Title: Clostridioides difficile sspA – Small, acid-soluble spore protein alpha [Q183C2]

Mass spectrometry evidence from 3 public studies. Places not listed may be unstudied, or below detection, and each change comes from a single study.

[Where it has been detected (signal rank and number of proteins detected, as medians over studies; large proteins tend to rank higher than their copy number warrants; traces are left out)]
• cultured cells — rank 43 of 1900 (1 study)
• spores — rank 340 of 1100 (1 study)

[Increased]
• spores vs vegetative cells — spores of Clostridioides difficile 630 vs vegetative cells of Clostridioides difficile 630 grown in culture — 320x (n=3)

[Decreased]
• co-culture with Agathobacter rectalis vs mono-culture — Clostridioides difficile 630 grown anaerobically in mGAM medium — quantified only in mono-culture (n=4)